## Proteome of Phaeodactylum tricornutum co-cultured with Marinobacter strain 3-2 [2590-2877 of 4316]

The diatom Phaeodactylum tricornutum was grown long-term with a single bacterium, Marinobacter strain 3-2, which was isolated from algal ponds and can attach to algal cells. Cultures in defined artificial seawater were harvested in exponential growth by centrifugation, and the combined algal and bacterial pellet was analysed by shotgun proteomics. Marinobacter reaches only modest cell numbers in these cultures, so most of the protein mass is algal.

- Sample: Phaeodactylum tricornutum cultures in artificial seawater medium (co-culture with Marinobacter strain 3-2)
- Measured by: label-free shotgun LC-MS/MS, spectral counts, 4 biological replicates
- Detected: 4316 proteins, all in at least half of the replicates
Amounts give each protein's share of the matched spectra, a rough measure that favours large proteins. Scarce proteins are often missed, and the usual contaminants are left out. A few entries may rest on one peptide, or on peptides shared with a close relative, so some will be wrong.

rank,gene or accession,name,organism,amount (ppm),detected in
2590,Phatr3_draftJ780.p1,Predicted protein {ECO:0000313,,62,4/4
2591,Phatr3_J10454.p1,Predicted protein {ECO:0000313,,62,4/4
2592,TMT,Tocopherol o-methyltransferase {ECO:0000313,,62,4/4
2593,Phatr3_J35510.p1,Predicted protein {ECO:0000313,,62,4/4
2594,Phatr3_J14645.p1,Predicted protein {ECO:0000313,,62,4/4
2595,Phatr3_J32285.p1,Predicted protein {ECO:0000313,,62,4/4
2596,Phatr3_EG02379.p1,Predicted protein {ECO:0000313,,62,4/4
2597,Phatr3_J34974.p1,Predicted protein {ECO:0000313,,62,4/4
2598,Phatr3_J17555.p1,Predicted protein {ECO:0000313,,62,4/4
2599,Phatr3_J49486.p1,"D-glucono-1,5-lactone lactonohydrolase {ECO:0000313",,62,4/4
2600,DER1,"Peroxisomal 2,4-dienoyl-CoA reductase {ECO:0000313",,62,4/4
2601,Phatr3_J45617.p1,Predicted protein {ECO:0000313,,62,4/4
2602,Phatr3_J44797.p1,Predicted protein {ECO:0000313,,62,4/4
2603,Phatr3_J10458.p1,Predicted protein {ECO:0000313,,62,4/4
2604,Phatr3_J32923.p1,Predicted protein {ECO:0000313,,62,4/4
2605,Phatr3_J9649.p1,Predicted protein {ECO:0000313,,62,4/4
2606,Phatr3_J44926.p1,Predicted protein {ECO:0000313,,62,3/4
2607,Phatr3_J50512.p1,Predicted protein {ECO:0000313,,62,4/4
2608,Phatr3_EG02286.p1,Predicted protein {ECO:0000313,,62,4/4
2609,Phatr3_EG00855.p1,,,62,4/4
2610,Phatr3_J47746.p1,Predicted protein {ECO:0000313,,62,4/4
2611,Phatr3_J48790.p1,Predicted protein {ECO:0000313,,62,3/4
2612,Phatr3_J48464.p1,Predicted protein {ECO:0000313,,62,3/4
2613,Phatr3_J13721.p1,Predicted protein {ECO:0000313,,62,3/4
2614,Phatr3_J37958.p1,Predicted protein {ECO:0000313,,62,4/4
2615,Phatr3_J42428.p1,Predicted protein {ECO:0000313,,62,4/4
2616,Phatr3_J18489.p1,,,62,4/4
2617,Phatr3_J49567.p1,Predicted protein {ECO:0000313,,62,4/4
2618,Phatr3_J44327.p1,Predicted protein {ECO:0000313,,62,4/4
2619,Phatr3_J39894.p1,Predicted protein {ECO:0000313,,62,4/4
2620,Phatr3_J46317.p1,,,62,4/4
2621,Phatr3_J33295.p1,Predicted protein {ECO:0000313,,62,4/4
2622,FBPC4,"Fructose-1,6-bisphosphatase {ECO:0000313",,62,4/4
2623,ALBINO3,Predicted protein {ECO:0000313,,62,4/4
2624,Phatr3_J44864.p1,Predicted protein {ECO:0000313,,62,4/4
2625,Phatr3_J47936.p1,Predicted protein {ECO:0000313,,62,4/4
2626,2785630215,Ga0264245_1488 molecular chaperone DnaK,Marinobacter sp.,62,3/4
2627,2785632678,Ga0264245_3951 LSU ribosomal protein L12P,Marinobacter sp.,62,4/4
2628,Phatr3_J49822.p1,Predicted protein {ECO:0000313,,62,4/4
2629,Phatr3_EG02569.p1,Predicted protein {ECO:0000313,,62,4/4
2630,Phatr3_J13931.p1,Predicted protein {ECO:0000313,,62,4/4
2631,Phatr3_EG00715.p1,,,62,4/4
2632,Phatr3_J46797.p1,Predicted protein {ECO:0000313,,62,4/4
2633,2785631934,Ga0264245_3207 serine protease Do,Marinobacter sp.,62,3/4
2634,Phatr3_J38678.p1,Predicted protein {ECO:0000313,,62,3/4
2635,Phatr3_EG00503.p1,,,62,4/4
2636,Phatr3_J51017.p1,Serine/threonine-protein phosphatase {ECO:0000256,,62,4/4
2637,Phatr3_J44291.p1,Predicted protein {ECO:0000313,,62,4/4
2638,Phatr3_J42547.p1,Predicted protein {ECO:0000313,,62,4/4
2639,Phatr3_J7349.p1,Predicted protein {ECO:0000313,,62,4/4
2640,Phatr3_J51100.p1,Predicted protein {ECO:0000313,,62,3/4
2641,Phatr3_J13951.p1,Glutamate dehydrogenase {ECO:0000256,,62,4/4
2642,Phatr3_J45221.p1,Predicted protein {ECO:0000313,,62,4/4
2643,Phatr3_J48692.p1,Predicted protein {ECO:0000313,,62,4/4
2644,Phatr3_J46126.p1,Predicted protein {ECO:0000313,,62,4/4
2645,Phatr3_EG01752.p1,,,62,4/4
2646,Phatr3_J40996.p1,Predicted protein {ECO:0000313,,62,4/4
2647,Phatr3_EG02470.p1,Predicted protein {ECO:0000313,,62,4/4
2648,ELO6B_2,Elongation of fatty acids protein {ECO:0000256,,62,3/4
2649,Phatr3_J43271.p1,Predicted protein {ECO:0000313,,62,4/4
2650,Phatr3_J44202.p1,Predicted protein {ECO:0000313,,62,4/4
2651,UBC1,Ubiquitin-conjugating enzyme 1 {ECO:0000313,,62,4/4
2652,CSN5,COP9 SigNalosome subunit 5 {ECO:0000313,,62,3/4
2653,Phatr3_J42169.p1,Serine/threonine-protein phosphatase {ECO:0000256,,62,4/4
2654,Phatr3_EG00201.p1,,,62,4/4
2655,Phatr3_J12740.p1,Predicted protein {ECO:0000313,,62,4/4
2656,Phatr3_J14787.p1,Predicted protein {ECO:0000313,,62,4/4
2657,Phatr3_J14849.p1,Predicted protein {ECO:0000313,,61,4/4
2658,Phatr3_J45325.p1,Predicted protein {ECO:0000313,,61,3/4
2659,Phatr3_draftJ310.p1,Predicted protein {ECO:0000313,,61,4/4
2660,Phatr3_EG02597.p1,Predicted protein {ECO:0000313,,61,4/4
2661,YP_874373.1,hypothetical protein PhtrCp016 (chloroplast),Phaeodactylum tricornutum,61,3/4
2662,Phatr3_J43136.p1,Predicted protein {ECO:0000313,,61,4/4
2663,Phatr3_J43224.p1,Sulfhydryl oxidase {ECO:0000256,,61,4/4
2664,Phatr3_J46400.p1,Predicted protein {ECO:0000313,,61,4/4
2665,Phatr3_J49059.p1,Proteinase inhibitor {ECO:0000313,,61,3/4
2666,Phatr3_J44666.p1,Predicted protein {ECO:0000313,,61,3/4
2667,Phatr3_J45319.p1,,,61,3/4
2668,Phatr3_J11843.p1,Predicted protein {ECO:0000313,,61,3/4
2669,Phatr3_J259.p1,Predicted protein {ECO:0000313,,56,4/4
2670,Phatr3_J10100.p1,Predicted protein {ECO:0000313,,56,4/4
2671,Phatr3_J33118.p1,Predicted protein {ECO:0000313,,56,4/4
2672,Phatr3_J7525.p1,Predicted protein {ECO:0000313,,56,4/4
2673,VDR,"Violaxanthin deepoxidase-related, chloroplast {ECO:0000313",,56,4/4
2674,Phatr3_EG01640.p1,,,56,4/4
2675,Phatr3_J50045.p1,,,56,4/4
2676,Phatr3_J47875.p1,Predicted protein {ECO:0000313,,56,4/4
2677,Phatr3_J45403.p1,Predicted protein {ECO:0000313,,56,4/4
2678,Phatr3_J41094.p1,Predicted protein {ECO:0000313,,56,4/4
2679,rpl16,Large ribosomal subunit protein uL16c,Phaeodactylum tricornutum,56,4/4
2680,Phatr3_J14345.p1,Predicted protein {ECO:0000313,,56,4/4
2681,Phatr3_J46064.p1,Predicted protein {ECO:0000313,,56,4/4
2682,Phatr3_J35659.p1,Predicted protein {ECO:0000313,,56,4/4
2683,Phatr3_J47280.p1,Predicted protein {ECO:0000313,,56,4/4
2684,Phatr3_J1840.p1,Predicted protein {ECO:0000313,,56,4/4
2685,Phatr3_J31991.p1,Predicted protein {ECO:0000313,,56,4/4
2686,Phatr3_J16130.p1,Predicted protein {ECO:0000313,,56,4/4
2687,Phatr3_J43887.p1,Predicted protein {ECO:0000313,,56,4/4
2688,Phatr3_J13261.p1,Predicted protein {ECO:0000313,,56,4/4
2689,Phatr3_J44779.p1,Predicted protein {ECO:0000313,,56,4/4
2690,Phatr3_J12729.p1,Predicted protein {ECO:0000313,,56,4/4
2691,Phatr3_J21198.p1,,,56,4/4
2692,Phatr3_J46852.p1,Predicted protein {ECO:0000313,,56,4/4
2693,Phatr3_EG02270.p1,Predicted protein {ECO:0000313,,56,4/4
2694,Phatr3_J13254.p1,Sulfhydryl oxidase {ECO:0000256,,56,4/4
2695,Phatr3_J33060.p1,Predicted protein {ECO:0000313,,56,4/4
2696,Phatr3_J10362.p1,Predicted protein {ECO:0000313,,56,4/4
2697,Phatr3_J25619.p1,,,56,4/4
2698,Phatr3_J33767.p1,Predicted protein {ECO:0000313,,56,4/4
2699,Phatr3_J44315.p1,Predicted protein {ECO:0000313,,56,4/4
2700,Phatr3_J4593.p1,Predicted protein {ECO:0000313,,56,4/4
2701,Phatr3_J33867.p1,Predicted protein {ECO:0000313,,56,4/4
2702,Phatr3_J47367.p1,Predicted protein {ECO:0000313,,56,3/4
2703,H3.3,Histone H3 {ECO:0000256,,56,4/4
2704,Phatr3_J55046.p1,DNA binding protein {ECO:0000313,,56,4/4
2705,Phatr3_J43872.p1,Predicted protein {ECO:0000313,,56,4/4
2706,Phatr3_EG02342.p1,Predicted protein {ECO:0000313,,56,4/4
2707,Phatr3_J11423.p1,,,56,4/4
2708,Phatr3_J48529.p1,Predicted protein {ECO:0000313,,56,3/4
2709,Phatr3_J36770.p1,Predicted protein {ECO:0000313,,56,4/4
2710,Phatr3_J31436.p1,Predicted protein {ECO:0000313,,56,4/4
2711,TRX-M,Thioredoxin m {ECO:0000313,,56,4/4
2712,2785631430,Ga0264245_2703 succinyl-CoA synthetase (ADP-forming) beta subunit,Marinobacter sp.,56,4/4
2713,Phatr3_J11145.p1,,,56,4/4
2714,Phatr3_J48112.p1,Predicted protein {ECO:0000313,,56,4/4
2715,Phatr3_J55162.p1,Predicted protein {ECO:0000313,,55,4/4
2716,Phatr3_J21350.p1,Succinyl-CoA:3-ketoacid-coenzyme A transferase {ECO:0000256,,55,4/4
2717,Phatr3_J13664.p1,tRNA-dihydrouridine(47) synthase,,55,4/4
2718,Phatr3_J48984.p1,Predicted protein {ECO:0000313,,55,4/4
2719,Phatr3_J47710.p1,Predicted protein {ECO:0000313,,55,4/4
2720,Phatr3_J38794.p1,Predicted protein {ECO:0000313,,55,4/4
2721,Phatr3_J49205.p1,Predicted protein {ECO:0000313,,55,4/4
2722,Phatr3_J34672.p1,Predicted protein {ECO:0000313,,55,4/4
2723,Phatr3_J47090.p1,Predicted protein {ECO:0000313,,55,4/4
2724,FRU3,Frustulin 3 {ECO:0000313,,55,4/4
2725,HEMA,Glutamyl-tRNA reductase {ECO:0000256,,55,4/4
2726,Phatr3_J43639.p1,Predicted protein {ECO:0000313,,55,4/4
2727,Phatr3_draftJ1042.p1,Predicted protein {ECO:0000313,,55,4/4
2728,Phatr3_J50442.p1,Predicted protein {ECO:0000313,,55,4/4
2729,Phatr3_J45109.p1,Predicted protein {ECO:0000313,,55,4/4
2730,Phatr3_J13237.p1,Predicted protein {ECO:0000313,,55,3/4
2731,Phatr3_J47675.p1,Predicted protein {ECO:0000313,,55,4/4
2732,Phatr3_J44748.p1,Predicted protein {ECO:0000313,,55,4/4
2733,Phatr3_J32733.p1,Predicted protein {ECO:0000313,,55,4/4
2734,Phatr3_J5904.p1,Predicted protein {ECO:0000313,,55,4/4
2735,Phatr3_J40435.p1,Predicted protein {ECO:0000313,,55,4/4
2736,Phatr3_J42274.p1,Predicted protein {ECO:0000313,,55,4/4
2737,Phatr3_J45569.p1,Predicted protein {ECO:0000313,,55,4/4
2738,Phatr3_J5780.p1,Predicted protein {ECO:0000313,,55,4/4
2739,Phatr3_J16125.p1,Predicted protein {ECO:0000313,,55,4/4
2740,Phatr3_J48508.p1,Predicted protein {ECO:0000313,,55,4/4
2741,Phatr3_J44391.p1,Predicted protein {ECO:0000313,,55,4/4
2742,SSD1,Succinate semialdehyde dehydrogenase {ECO:0000313,,55,4/4
2743,Phatr3_J46423.p1,Predicted protein {ECO:0000313,,55,4/4
2744,Phatr3_J3334.p1,Predicted protein {ECO:0000313,,55,4/4
2745,Phatr3_J50289.p1,Predicted protein {ECO:0000313,,55,4/4
2746,Phatr3_J49668.p1,Predicted protein {ECO:0000313,,55,4/4
2747,Phatr3_J8975.p1,Glycerol-3-phosphate dehydrogenase,,55,4/4
2748,Phatr3_J5512.p1,Predicted protein {ECO:0000313,,55,4/4
2749,Phatr3_J39807.p1,Predicted protein {ECO:0000313,,55,4/4
2750,Phatr3_EG02311.p1,Predicted protein {ECO:0000313,,55,4/4
2751,Phatr3_J48664.p1,Predicted protein {ECO:0000313,,55,4/4
2752,Phatr3_J33214.p1,Predicted protein {ECO:0000313,,55,4/4
2753,Phatr3_J42605.p1,Predicted protein {ECO:0000313,,55,4/4
2754,Phatr3_EG02646.p1,Predicted protein {ECO:0000313,,55,3/4
2755,Phatr3_J44829.p1,Predicted protein {ECO:0000313,,55,4/4
2756,Phatr3_J28551.p1,,,55,4/4
2757,Phatr3_J29223.p1,Predicted protein {ECO:0000313,,55,4/4
2758,Phatr3_EG01037.p1,,,55,4/4
2759,Phatr3_J48732.p1,,,55,4/4
2760,Phatr3_EG02266.p1,Predicted protein {ECO:0000313,,55,4/4
2761,2746669747,Ga0206392_1999 acetyl-coenzyme A synthetase [uncultured Rhodobacteriaceae sp. PT6CLA],,55,4/4
2762,Phatr3_J36362.p1,Peptidyl-prolyl cis-trans isomerase {ECO:0000256,,55,4/4
2763,Phatr3_J49409.p1,Predicted protein {ECO:0000313,,55,4/4
2764,Phatr3_J21006.p1,Predicted protein {ECO:0000313,,55,4/4
2765,Phatr3_draftJ1693.p1,Predicted protein {ECO:0000313,,55,4/4
2766,Phatr3_J41541.p1,Predicted protein {ECO:0000313,,55,4/4
2767,RAB7,Predicted protein {ECO:0000313,,55,4/4
2768,Phatr3_J43334.p1,Predicted protein {ECO:0000313,,55,3/4
2769,Phatr3_J27447.p1,Predicted protein {ECO:0000313,,55,4/4
2770,Phatr3_J34799.p1,Predicted protein {ECO:0000313,,55,4/4
2771,Phatr3_J34896.p1,Predicted protein {ECO:0000313,,55,4/4
2772,2785632437,Ga0264245_3710 hypothetical protein,Marinobacter sp.,55,3/4
2773,2785632165,Ga0264245_3438 catalase-peroxidase,Marinobacter sp.,55,3/4
2774,Phatr3_J47289.p1,Predicted protein {ECO:0000313,,55,4/4
2775,Phatr3_J10306.p1,Predicted protein {ECO:0000313,,55,3/4
2776,Phatr3_J9634.p1,Predicted protein {ECO:0000313,,55,4/4
2777,Phatr3_J231.p1,Predicted protein {ECO:0000313,,55,3/4
2778,SKP1_3,S-phase kinase-associated protein {ECO:0000313,,55,4/4
2779,Phatr3_J47036.p1,Predicted protein {ECO:0000313,,55,3/4
2780,Phatr3_J32791.p1,Predicted protein {ECO:0000313,,55,4/4
2781,Phatr3_J7780.p1,Predicted protein {ECO:0000313,,55,4/4
2782,Phatr3_J36566.p1,Predicted protein {ECO:0000313,,55,4/4
2783,Phatr3_J43463.p1,Predicted protein {ECO:0000313,,55,4/4
2784,Phatr3_J43280.p1,Predicted protein {ECO:0000313,,55,4/4
2785,Phatr3_J31741.p1,Predicted protein {ECO:0000313,,55,4/4
2786,Phatr3_J6756.p1,Predicted protein {ECO:0000313,,55,4/4
2787,Phatr3_J46729.p1,Predicted protein {ECO:0000313,,55,3/4
2788,Phatr3_J50195.p1,Predicted protein {ECO:0000313,,55,4/4
2789,Phatr3_J1690.p1,Predicted protein {ECO:0000313,,55,4/4
2790,Phatr3_J45119.p1,Predicted protein {ECO:0000313,,55,4/4
2791,Phatr3_J48917.p1,Predicted protein {ECO:0000313,,55,4/4
2792,Phatr3_J8521.p1,Predicted protein {ECO:0000313,,55,4/4
2793,Phatr3_J47408.p1,Predicted protein {ECO:0000313,,55,4/4
2794,Phatr3_J48439.p1,Predicted protein {ECO:0000313,,55,4/4
2795,2785630739,Ga0264245_2012 ATP synthase F0 subcomplex B subunit,Marinobacter sp.,55,3/4
2796,Phatr3_J46562.p1,Predicted protein {ECO:0000313,,55,4/4
2797,2785630878,Ga0264245_2151 twitching motility protein PilJ,Marinobacter sp.,55,3/4
2798,Phatr3_J30461.p1,Predicted protein {ECO:0000313,,55,4/4
2799,Phatr3_J41875.p1,,,55,4/4
2800,Phatr3_J23694.p1,Predicted protein {ECO:0000313,,55,4/4
2801,Phatr3_EG01989.p1,,,55,4/4
2802,Phatr3_J21073.p1,Predicted protein {ECO:0000313,,55,4/4
2803,Phatr3_J41349.p1,Predicted protein {ECO:0000313,,55,3/4
2804,Phatr3_J14783.p1,Predicted protein {ECO:0000313,,55,4/4
2805,Phatr3_J38110.p1,Predicted protein {ECO:0000313,,55,4/4
2806,Phatr3_J32390.p1,Predicted protein {ECO:0000313,,55,4/4
2807,Phatr3_J44370.p1,Predicted protein {ECO:0000313,,55,4/4
2808,Phatr3_J43205.p1,Predicted protein {ECO:0000313,,55,4/4
2809,Phatr3_J107.p1,,,55,4/4
2810,Phatr3_J45393.p1,Predicted protein {ECO:0000313,,55,3/4
2811,Phatr3_J14688.p1,,,55,4/4
2812,Phatr3_J46131.p1,Predicted protein {ECO:0000313,,55,4/4
2813,2785632318,Ga0264245_3591 cation/acetate symporter,Marinobacter sp.,55,4/4
2814,Phatr3_J50156.p1,Predicted protein {ECO:0000313,,55,4/4
2815,Phatr3_J18323.p1,Predicted protein {ECO:0000313,,55,4/4
2816,Phatr3_EG02363.p1,Glycerol-3-phosphate dehydrogenase,,55,4/4
2817,Phatr3_J33720.p1,Predicted protein {ECO:0000313,,55,3/4
2818,Phatr3_J45226.p1,Predicted protein {ECO:0000313,,55,4/4
2819,Phatr3_J9554.p1,Predicted protein {ECO:0000313,,55,4/4
2820,Phatr3_EG00560.p1,,,55,4/4
2821,Phatr3_J6277.p1,Predicted protein {ECO:0000313,,55,4/4
2822,Phatr3_EG02274.p1,Predicted protein {ECO:0000313,,55,4/4
2823,Phatr3_J31810.p1,Predicted protein {ECO:0000313,,55,4/4
2824,Phatr3_J26387.p1,Predicted protein {ECO:0000313,,55,4/4
2825,Phatr3_J26157.p1,Predicted protein {ECO:0000313,,55,4/4
2826,Phatr3_J50511.p1,Predicted protein {ECO:0000313,,55,4/4
2827,Phatr3_J45287.p1,Predicted protein {ECO:0000313,,55,4/4
2828,Phatr3_J32759.p1,,,55,4/4
2829,Phatr3_J32869.p1,,,55,4/4
2830,Phatr3_J9619.p1,,,55,4/4
2831,Phatr3_J36529.p1,Predicted protein {ECO:0000313,,55,3/4
2832,Phatr3_J5738.p1,,,55,4/4
2833,Phatr3_J11462.p1,Predicted protein {ECO:0000313,,55,4/4
2834,Phatr3_J8663.p1,Predicted protein {ECO:0000313,,55,4/4
2835,2785632629,Ga0264245_3902 MSHA pilin protein MshA,Marinobacter sp.,55,4/4
2836,Phatr3_J46664.p1,Predicted protein {ECO:0000313,,55,4/4
2837,Phatr3_EG02291.p1,Predicted protein {ECO:0000313,,55,4/4
2838,Phatr3_J44521.p1,Predicted protein {ECO:0000313,,55,4/4
2839,Phatr3_J46184.p1,Predicted protein {ECO:0000313,,55,4/4
2840,Phatr3_J48966.p1,Predicted protein {ECO:0000313,,55,4/4
2841,Phatr3_J14356.p1,Predicted protein {ECO:0000313,,55,4/4
2842,Phatr3_EG02064.p1,Predicted protein {ECO:0000313,,55,4/4
2843,Phatr3_EG00850.p1,,,55,4/4
2844,Phatr3_J54355.p1,Carboxylyase {ECO:0000313,,55,3/4
2845,Phatr3_J34775.p1,Predicted protein {ECO:0000313,,55,4/4
2846,2785629473,Ga0264245_0746 chaperonin GroEL,Marinobacter sp.,55,3/4
2847,Phatr3_J44084.p1,Predicted protein {ECO:0000313,,49,4/4
2848,Phatr3_draftJ278.p1,Predicted protein {ECO:0000313,,49,4/4
2849,CSN3,COP9 SigNalosome subunit 3 {ECO:0000313,,49,4/4
2850,H2A-M2,Histone H2A {ECO:0000256,,49,4/4
2851,Phatr3_J46394.p1,Predicted protein {ECO:0000313,,49,4/4
2852,Phatr3_J10293.p1,Predicted protein {ECO:0000313,,49,4/4
2853,HSP20A,Heat shock protein Hsp20 {ECO:0000313,,49,3/4
2854,2785631467,Ga0264245_2740 nucleoside diphosphate kinase,Marinobacter sp.,49,4/4
2855,Phatr3_J34902.p1,Predicted protein {ECO:0000313,,49,4/4
2856,Phatr3_EG01804.p1,,,49,4/4
2857,Phatr3_J9211.p1,Predicted protein {ECO:0000313,,49,4/4
2858,Phatr3_draftJ598.p1,Predicted protein {ECO:0000313,,48,4/4
2859,Phatr3_J43234.p1,Predicted protein {ECO:0000313,,48,4/4
2860,Phatr3_J14391.p1,Predicted protein {ECO:0000313,,48,4/4
2861,Phatr3_J46059.p1,Predicted protein {ECO:0000313,,48,4/4
2862,Phatr3_J54973.p1,"Endo-1,3-beta-glucosidase {ECO:0000313",,48,4/4
2863,Phatr3_EG01442.p1,,,48,4/4
2864,Phatr3_J45693.p1,Predicted protein {ECO:0000313,,48,4/4
2865,Phatr3_J20445.p1,Predicted protein {ECO:0000313,,48,3/4
2866,Phatr3_J17344.p1,Xanthine/uracil permease {ECO:0000313,,48,3/4
2867,Phatr3_J44591.p1,Predicted protein {ECO:0000313,,48,4/4
2868,Phatr3_EG01204.p1,,,48,4/4
2869,Phatr3_J47685.p1,Predicted protein {ECO:0000313,,48,4/4
2870,Phatr3_J43774.p1,Predicted protein {ECO:0000313,,48,4/4
2871,Phatr3_J33499.p1,Predicted protein {ECO:0000313,,48,4/4
2872,Phatr3_J14996.p1,Predicted protein {ECO:0000313,,48,4/4
2873,Phatr3_J43480.p1,Predicted protein {ECO:0000313,,48,4/4
2874,Phatr3_J41071.p1,Predicted protein {ECO:0000313,,48,3/4
2875,Phatr3_J46588.p1,Predicted protein {ECO:0000313,,48,4/4
2876,Phatr3_J47332.p1,Predicted protein {ECO:0000313,,48,4/4
2877,CUPD,Predicted protein {ECO:0000313,,48,4/4